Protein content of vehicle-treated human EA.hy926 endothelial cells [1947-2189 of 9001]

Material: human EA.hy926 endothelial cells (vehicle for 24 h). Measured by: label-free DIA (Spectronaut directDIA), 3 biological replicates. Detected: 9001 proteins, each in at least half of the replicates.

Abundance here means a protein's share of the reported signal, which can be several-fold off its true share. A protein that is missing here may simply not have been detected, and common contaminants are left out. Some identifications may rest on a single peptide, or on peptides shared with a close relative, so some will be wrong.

AP3M1 (AP-3 complex subunit mu-1) [Q9Y2T2]: 84 ppm; USP39 (Ubiquitin carboxyl-terminal hydrolase 39) [Q53GS9]: 84 ppm; DYNC1LI1 (Cytoplasmic dynein 1 light intermediate chain 1) [Q9Y6G9]: 84 ppm; CWF19L1 (CWF19-like protein 1) [Q69YN2]: 84 ppm; RHOC (Rho-related GTP-binding protein RhoC) [P08134]: 84 ppm; NHLRC2 (NHL repeat-containing protein 2) [Q8NBF2]: 84 ppm; TMA16 (Translation machinery-associated protein 16) [Q96EY4]: 84 ppm; FSTL1 (Follistatin-related protein 1) [Q12841]: 84 ppm; THOC6 (THO complex subunit 6) [Q86W42]: 84 ppm; ARMCX3 (Armadillo repeat-containing X-linked protein 3) [Q9UH62]: 84 ppm; COIL (Coilin) [P38432]: 84 ppm; SSU72 (RNA polymerase II subunit A C-terminal domain phosphatase SSU72) [Q9NP77]: 84 ppm; SLC25A1 (Tricarboxylate transport protein, mitochondrial) [P53007]: 84 ppm; HELLS (Lymphoid-specific helicase) [Q9NRZ9]: 84 ppm; DAPK3 (Death-associated protein kinase 3) [O43293]: 83 ppm; MGST1 (Microsomal glutathione S-transferase 1) [P10620]: 83 ppm; ROCK1 (Rho-associated protein kinase 1) [Q13464]: 83 ppm.
CORO1B (Coronin-1B) [Q9BR76]: 83 ppm; DHX36 (ATP-dependent DNA/RNA helicase DHX36) [Q9H2U1]: 83 ppm; RBM7 (RNA-binding protein 7) [Q9Y580]: 83 ppm; TMEM104 (Transmembrane protein 104) [Q8NE00]: 83 ppm; NUDCD2 (NudC domain-containing protein 2) [Q8WVJ2]: 83 ppm; MAP4K4 (non-specific serine/threonine protein kinase) [G5E948]: 83 ppm; OSTF1 (Osteoclast-stimulating factor 1) [Q92882]: 83 ppm; LUC7L3 (Luc7-like protein 3) [O95232]: 83 ppm; POLR2L (DNA-directed RNA polymerases I, II, and III subunit RPABC5) [P62875]: 82 ppm; PIR (Pirin) [O00625]: 82 ppm; TIMM10 (Mitochondrial import inner membrane translocase subunit Tim10) [P62072]: 82 ppm; SENP3 (Sentrin-specific protease 3) [Q9H4L4]: 82 ppm; LRRFIP2 (Leucine-rich repeat flightless-interacting protein 2) [Q9Y608]: 82 ppm; VAPB (Vesicle-associated membrane protein-associated protein B/C) [O95292]: 82 ppm; SF3A2 (Splicing factor 3A subunit 2) [Q15428]: 82 ppm; NDUFA12 (NADH dehydrogenase [ubiquinone] 1 alpha subcomplex subunit 12) [Q9UI09]: 82 ppm; NIFK (MKI67 FHA domain-interacting nucleolar phosphoprotein) [Q9BYG3]: 82 ppm.
ANKHD1 (Ankyrin repeat and KH domain-containing protein 1) [Q8IWZ3]: 82 ppm; PARVB (Beta-parvin) [Q9HBI1]: 82 ppm; PICALM (Phosphatidylinositol-binding clathrin assembly protein) [Q13492]: 82 ppm; CGNL1 (Cingulin-like protein 1) [Q0VF96]: 82 ppm; RAI14 (Ankycorbin) [Q9P0K7]: 82 ppm; ZDHHC13 (Palmitoyltransferase ZDHHC13) [Q8IUH4]: 82 ppm; ADRM1 (Proteasomal ubiquitin receptor ADRM1) [Q16186]: 82 ppm; Q59E90 (Alpha-mannosidase): 82 ppm; A0A1U9X972 (PRRC2A): 81 ppm; CARHSP1 (Calcium-regulated heat-stable protein 1) [Q9Y2V2]: 81 ppm; RNF20 (E3 ubiquitin-protein ligase BRE1A) [Q5VTR2]: 81 ppm; HSDL1 (Inactive hydroxysteroid dehydrogenase-like protein 1) [Q3SXM5]: 81 ppm; CSNK2A1 (Casein kinase II subunit alpha) [P68400]: 81 ppm; A8K9V0 (Phospholipid scramblase): 81 ppm; IVD (Isovaleryl-CoA dehydrogenase, mitochondrial) [P26440]: 81 ppm; COPS6 (COP9 signalosome complex subunit 6) [Q7L5N1]: 81 ppm; LARP7 (La-related protein 7) [Q4G0J3]: 81 ppm.
SMARCE1 (SWI/SNF-related matrix-associated actin-dependent regulator of chromatin subfamily E member 1) [Q969G3]: 81 ppm; SLC26A2 (Sulfate transporter) [P50443]: 81 ppm; TPP2 (Tripeptidyl-peptidase 2) [P29144]: 81 ppm; PLXND1 (Plexin-D1) [Q9Y4D7]: 81 ppm; SEC63 (Translocation protein SEC63 homolog) [Q9UGP8]: 81 ppm; FKBP7 (Peptidyl-prolyl cis-trans isomerase FKBP7) [Q9Y680]: 81 ppm; NRAS (GTPase NRas) [P01111]: 81 ppm; THOC5 (THO complex subunit 5) [Q13769]: 81 ppm; GADD45GIP1 (Large ribosomal subunit protein mL64) [Q8TAE8]: 81 ppm; PEX14 (Peroxisomal membrane protein PEX14) [O75381]: 80 ppm; UQCC1 (Ubiquinol-cytochrome c reductase complex assembly factor 1) [Q9NVA1]: 80 ppm; MYOM1 (Myomesin-1) [P52179]: 80 ppm; UQCC4 (Ubiquinol-cytochrome c reductase complex assembly factor 4) [Q4G0I0]: 80 ppm; KIF2A (Kinesin-like protein KIF2A) [O00139]: 80 ppm; DLD (Dihydrolipoyl dehydrogenase, mitochondrial) [P09622]: 80 ppm; B3KM58 (glutaminase): 80 ppm; L3HYPDH (Trans-3-hydroxy-L-proline dehydratase) [Q96EM0]: 80 ppm.
TCEA1 (Transcription elongation factor A protein 1) [P23193]: 80 ppm; TMBIM1 (Protein lifeguard 3) [Q969X1]: 80 ppm; ECI1 (Enoyl-CoA delta isomerase 1, mitochondrial) [P42126]: 80 ppm; TXLNA (Alpha-taxilin) [P40222]: 80 ppm; CUL1 (Cullin-1) [Q13616]: 80 ppm; THEM6 (Protein THEM6) [Q8WUY1]: 80 ppm; NELFB (Negative elongation factor B) [A0A5H1ZRP4]: 80 ppm; ZNF638 (Zinc finger protein 638) [Q14966]: 80 ppm; XPO5 (Exportin-5) [Q9HAV4]: 79 ppm; KIF4A (Chromosome-associated kinesin KIF4A) [O95239]: 79 ppm; MRPL19 (Large ribosomal subunit protein bL19m) [P49406]: 79 ppm; GPAA1 (GPI-anchor transamidase component GPAA1) [O43292]: 79 ppm; ROCK2 (Rho-associated protein kinase 2) [O75116]: 79 ppm; FNDC3A (Fibronectin type-III domain-containing protein 3A) [Q9Y2H6]: 79 ppm; TSPAN3 (Tetraspanin-3) [O60637]: 79 ppm; DDX24 (ATP-dependent RNA helicase DDX24) [Q9GZR7]: 79 ppm; NKRF (NFKB repressing factor) [A0A8I5KX72]: 79 ppm.
H6PD (GDH/6PGL endoplasmic bifunctional protein) [O95479]: 79 ppm; PTRH2 (Peptidyl-tRNA hydrolase 2, mitochondrial) [Q9Y3E5]: 79 ppm; PLCB3 (1-phosphatidylinositol 4,5-bisphosphate phosphodiesterase beta-3) [Q01970]: 79 ppm; RFC3 (Replication factor C subunit 3) [P40938]: 79 ppm; RNMT (mRNA cap guanine-N(7) methyltransferase) [O43148]: 79 ppm; UBFD1 (Ubiquitin domain-containing protein UBFD1) [O14562]: 79 ppm; GTF2F2 (General transcription factor IIF subunit 2) [P13984]: 79 ppm; DHRS2 (Dehydrogenase/reductase SDR family member 2, mitochondrial) [Q13268]: 79 ppm; CPNE8 (Copine-8) [Q86YQ8]: 79 ppm; Q9H2J9 (DC39): 79 ppm; TYMS (Thymidylate synthase) [P04818]: 78 ppm; PAFAH1B2 (Platelet-activating factor acetylhydrolase IB subunit alpha2) [P68402]: 78 ppm; GPS1 (COP9 signalosome complex subunit 1) [Q13098]: 78 ppm; SYNJ2 (Synaptojanin-2) [O15056]: 78 ppm; POLR2J/POLR2J3 (DNA-directed RNA polymerase II subunit RPB11-a) [P52435]: 78 ppm; Q9H8K1 (cDNA FLJ13518 fis, clone PLACE1005799): 78 ppm; TIMP3 (Metalloproteinase inhibitor 3) [P35625]: 78 ppm.
AGPAT2 (1-acyl-sn-glycerol-3-phosphate acyltransferase beta) [O15120]: 78 ppm; GYS1 (Glycogen [starch] synthase, muscle) [P13807]: 78 ppm; GFUS (GDP-L-fucose synthase) [Q13630]: 78 ppm; FABP5 (Fatty acid-binding protein 5) [Q01469]: 78 ppm; GOLPH3L (Golgi phosphoprotein 3-like) [Q9H4A5]: 78 ppm; CBFB (Core-binding factor subunit beta) [Q13951]: 78 ppm; CLASP2 (Cytoplasmic linker associated protein 2) [A0A804HJG7]: 78 ppm; PELO (Protein pelota homolog) [Q9BRX2]: 78 ppm; RPL36A (Large ribosomal subunit protein eL42) [P83881]: 78 ppm; PCK2 (Phosphoenolpyruvate carboxykinase [GTP], mitochondrial) [Q16822]: 78 ppm; ABR (Active breakpoint cluster region-related protein) [Q12979]: 78 ppm; FTSJ1 (tRNA (cytidine(32)/guanosine(34)-2'-O)-methyltransferase) [Q9UET6]: 77 ppm; HYAL2 (Hyaluronidase-2) [Q12891]: 77 ppm; CDK5RAP3 (CDK5 regulatory subunit-associated protein 3) [Q96JB5]: 77 ppm; GTF2F1 (General transcription factor IIF subunit 1) [P35269]: 77 ppm; ZC3H11A (Zinc finger CCCH domain-containing protein 11A) [O75152]: 77 ppm; MCCC2 (Methylcrotonoyl-CoA carboxylase beta chain, mitochondrial) [Q9HCC0]: 77 ppm.
MRPL48 (Large ribosomal subunit protein mL48) [Q96GC5]: 77 ppm; CKLF (Chemokine-like factor) [Q9UBR5]: 77 ppm; GLTP (Glycolipid transfer protein) [Q9NZD2]: 77 ppm; SRPRB (Signal recognition particle receptor subunit beta) [Q9Y5M8]: 77 ppm; EEF1A2 (Elongation factor 1-alpha 2) [Q05639]: 77 ppm; TSR1 (Pre-rRNA-processing protein TSR1 homolog) [Q2NL82]: 77 ppm; HSP90AA4P (Putative heat shock protein HSP 90-alpha A4) [Q58FG1]: 77 ppm; GATAD2B (Transcriptional repressor p66-beta) [Q8WXI9]: 77 ppm; DDX51 (ATP-dependent RNA helicase DDX51) [Q8N8A6]: 77 ppm; RTF1 (RNA polymerase-associated protein RTF1 homolog) [Q92541]: 77 ppm; ALG5 (Dolichyl-phosphate beta-glucosyltransferase) [Q9Y673]: 77 ppm; PPM1F (Protein phosphatase 1F) [P49593]: 77 ppm; ZCCHC8 (Zinc finger CCHC domain-containing protein 8) [Q6NZY4]: 77 ppm; SYNE3 (Nesprin-3) [Q6ZMZ3]: 77 ppm; OCIAD1 (OCIA domain-containing protein 1) [Q9NX40]: 77 ppm; AKR1B15/AKR1B10 (Aldo-keto reductase family 1 member B15) [C9JRZ8]: 76 ppm; DUSP12 (Dual specificity protein phosphatase 12) [Q9UNI6]: 76 ppm.
PITPNA (Phosphatidylinositol transfer protein alpha isoform) [Q00169]: 76 ppm; PSMB4 (Proteasome subunit beta type-4) [P28070]: 76 ppm; PRKAG1 (5'-AMP-activated protein kinase subunit gamma-1) [P54619]: 76 ppm; JAGN1 (Protein jagunal homolog 1) [Q8N5M9]: 76 ppm; NDRG4 (NDRG family member 4 isoform 1) [A0A0S2Z5L7]: 76 ppm; PTGES2 (Prostaglandin E synthase 2) [Q9H7Z7]: 76 ppm; TRIM22 (E3 ubiquitin-protein ligase TRIM22) [Q8IYM9]: 76 ppm; SERPINB8 (Serpin B8) [P50452]: 76 ppm; CHMP6 (Charged multivesicular body protein 6) [I3L4A1]: 76 ppm; PLCB4 (1-phosphatidylinositol 4,5-bisphosphate phosphodiesterase) [A0A7P0MRI8]: 76 ppm; TMEM214 (Transmembrane protein 214) [Q6NUQ4]: 76 ppm; H0YIV9 (Glutamyl-tRNA(Gln) amidotransferase subunit C, mitochondrial): 76 ppm; POLR1D (DNA-directed RNA polymerases I and III subunit RPAC2) [P0DPB6]: 76 ppm; CDC42BPB (Serine/threonine-protein kinase MRCK beta) [Q9Y5S2]: 76 ppm; STXBP1 (Syntaxin-binding protein 1) [P61764]: 76 ppm; PPP1R7 (Protein phosphatase 1 regulatory subunit 7) [Q15435]: 76 ppm; CD59 (CD59 glycoprotein) [P13987]: 76 ppm.
DOCK4 (Dedicator of cytokinesis protein 4) [Q8N1I0]: 75 ppm; MERTK (Tyrosine-protein kinase Mer) [Q12866]: 75 ppm; NDUFAF4 (NADH dehydrogenase [ubiquinone] 1 alpha subcomplex assembly factor 4) [Q9P032]: 75 ppm; MAN2A1 (Alpha-mannosidase 2) [Q16706]: 75 ppm; PPP2CB/PPP2CA (Serine/threonine-protein phosphatase 2A catalytic subunit beta isoform) [P62714]: 75 ppm; SEC24A (Protein transport protein Sec24A) [O95486]: 75 ppm; GMPR2 (GMP reductase 2) [Q9P2T1]: 75 ppm; RELA (Transcription factor p65) [Q04206]: 75 ppm; ERI1 (3'-5' exoribonuclease 1) [Q8IV48]: 75 ppm; ZNRD2 (Protein ZNRD2) [O60232]: 75 ppm; TMEM263 (Transmembrane protein 263) [Q8WUH6]: 75 ppm; TRADD (Tumor necrosis factor receptor type 1-associated DEATH domain protein) [Q15628]: 75 ppm; B2RE19 (FERM domain-containing protein 6): 75 ppm; APP (Amyloid-beta precursor protein) [P05067]: 75 ppm; UBR4 (E3 ubiquitin-protein ligase UBR4) [Q5T4S7]: 75 ppm; KIAA0528 (KIAA0528 protein) [B7ZLK1]: 75 ppm; CSNK1A1 (Casein kinase I isoform alpha) [P48729]: 75 ppm.
ESAM (Endothelial cell-selective adhesion molecule) [Q96AP7]: 75 ppm; GOLGA2 (Golgin subfamily A member 2) [Q08379]: 75 ppm; DDX54 (ATP-dependent RNA helicase DDX54) [Q8TDD1]: 75 ppm; GNPNAT1 (Glucosamine 6-phosphate N-acetyltransferase) [Q96EK6]: 75 ppm; NCOR2 (Nuclear receptor corepressor 2) [C9J0Q5]: 75 ppm; SKIC3 (Superkiller complex protein 3) [Q6PGP7]: 75 ppm; NAGA (Alpha-N-acetylgalactosaminidase) [P17050]: 74 ppm; EOGT (EGF domain-specific O-linked N-acetylglucosamine transferase) [Q5NDL2]: 74 ppm; SQSTM1 (Sequestosome-1) [Q13501]: 74 ppm; FERMT2 (Fermitin family homolog 2) [Q96AC1]: 74 ppm; CSNK1G1 (Casein kinase I isoform gamma-1) [Q9HCP0]: 74 ppm; PAIP1 (Polyadenylate-binding protein-interacting protein 1) [Q9H074]: 74 ppm; RO60 (RNA-binding protein RO60) [P10155]: 74 ppm; CD81 (CD81 antigen) [P60033]: 74 ppm; ETHE1 (Persulfide dioxygenase ETHE1, mitochondrial) [O95571]: 74 ppm; PCM1 (Pericentriolar material 1) [A0A5H1ZRS1]: 74 ppm; ZFPL1 (Zinc finger protein-like 1) [O95159]: 74 ppm.
PIN1 (Peptidyl-prolyl cis-trans isomerase NIMA-interacting 1) [Q13526]: 74 ppm; DPF2 (Zinc finger protein ubi-d4) [Q92785]: 74 ppm; EXOC4 (Exocyst complex component 4) [Q96A65]: 74 ppm; RAF1 (RAF proto-oncogene serine/threonine-protein kinase) [A0A8I5KSB0]: 74 ppm; NOP53 (Ribosome biogenesis protein NOP53) [Q9NZM5]: 74 ppm; CNPY4 (Protein canopy homolog 4) [Q8N129]: 74 ppm; MRPS25 (Small ribosomal subunit protein mS25) [P82663]: 74 ppm; PDCD6 (Programmed cell death protein 6) [O75340]: 74 ppm; GINS3 (DNA replication complex GINS protein PSF3) [Q9BRX5]: 74 ppm; NANS (N-acetylneuraminate-9-phosphate synthase) [Q9NR45]: 74 ppm; PHF5A (PHD finger-like domain-containing protein 5A) [Q7RTV0]: 74 ppm; P3H4 (Endoplasmic reticulum protein SC65) [Q92791]: 74 ppm; MYO1D (Unconventional myosin-Id) [O94832]: 74 ppm; DNAJC13 (DnaJ homolog subfamily C member 13) [O75165]: 73 ppm; CLTB (Clathrin light chain B) [P09497]: 73 ppm; KDM2A (Lysine-specific demethylase 2A) [Q9Y2K7]: 73 ppm; PMPCB (Mitochondrial-processing peptidase subunit beta) [O75439]: 73 ppm.
ATP6V1C1 (V-type proton ATPase subunit C 1) [P21283]: 73 ppm; CIT (Citron Rho-interacting kinase) [O14578]: 73 ppm; MPDU1 (Mannose-P-dolichol utilization defect 1 isoform 1) [A0A291FGC8]: 73 ppm; BCL10 (B-cell lymphoma/leukemia 10) [O95999]: 73 ppm; NUP50 (Nuclear pore complex protein Nup50) [Q9UKX7]: 73 ppm; ANKRD17 (Ankyrin repeat domain-containing protein 17) [O75179]: 73 ppm; TELO2 (Telomere length regulation protein TEL2 homolog) [Q9Y4R8]: 73 ppm; CMTR1 (Cap-specific mRNA (nucleoside-2'-O-)-methyltransferase 1) [Q8N1G2]: 73 ppm; ARHGEF2 (Rho guanine nucleotide exchange factor 2) [Q92974]: 73 ppm; TMEM258 (Dolichyl-diphosphooligosaccharide--protein glycosyltransferase subunit TMEM258) [P61165]: 73 ppm; EML4 (Echinoderm microtubule-associated protein-like 4) [Q9HC35]: 73 ppm; TIMM8B (Mitochondrial import inner membrane translocase subunit Tim8 B) [Q9Y5J9]: 73 ppm; TUSC3 (Dolichyl-diphosphooligosaccharide--protein glycosyltransferase subunit TUSC3) [Q13454]: 73 ppm; PSME3IP1 (PSME3-interacting protein) [Q9GZU8]: 73 ppm; POLR1B (DNA-directed RNA polymerase I subunit RPA2) [Q9H9Y6]: 73 ppm; RHEB (GTP-binding protein Rheb) [Q15382]: 73 ppm; THOC7 (THO complex subunit 7) [Q6I9Y2]: 73 ppm.
MAP7D1 (MAP7 domain-containing protein 1) [Q3KQU3]: 73 ppm; LCMT1 (Leucine carboxyl methyltransferase 1) [Q9UIC8]: 72 ppm; PTPRB (Receptor-type tyrosine-protein phosphatase beta) [P23467]: 72 ppm; RANBP3 (Ran-binding protein 3) [Q9H6Z4]: 72 ppm; DDX56 (Probable ATP-dependent RNA helicase DDX56) [Q9NY93]: 72 ppm; APOBEC3B (DNA dC->dU-editing enzyme APOBEC-3B) [Q9UH17]: 72 ppm; ARAP3 (Arf-GAP with Rho-GAP domain, ANK repeat and PH domain-containing protein 3) [Q8WWN8]: 72 ppm; RPL35A (Large ribosomal subunit protein eL33) [P18077]: 72 ppm; CISD2 (CDGSH iron-sulfur domain-containing protein 2) [Q8N5K1]: 72 ppm; MRPL2 (Large ribosomal subunit protein uL2m) [Q5T653]: 72 ppm; MMGT1 (ER membrane protein complex subunit 5) [Q8N4V1]: 72 ppm; HLA-E (HLA class I histocompatibility antigen, alpha chain E) [P13747]: 72 ppm; UBA3 (NEDD8-activating enzyme E1 catalytic subunit) [Q8TBC4]: 72 ppm; PPP2R5C (Serine/threonine-protein phosphatase 2A 56 kDa regulatory subunit) [A0A8Q3WKR3]: 72 ppm; RP2 (Protein XRP2) [O75695]: 72 ppm; LIG3 (DNA ligase 3) [P49916]: 72 ppm; RPS6KA4 (Ribosomal protein S6 kinase alpha-4) [O75676]: 72 ppm.
VPS25 (Vacuolar protein-sorting-associated protein 25) [Q9BRG1]: 72 ppm; SYMPK (Symplekin) [Q92797]: 72 ppm; SNAPIN (SNARE-associated protein Snapin) [O95295]: 72 ppm; CCDC93 (Coiled-coil domain-containing protein 93) [Q567U6]: 72 ppm; CLU (Clusterin) [P10909]: 71 ppm.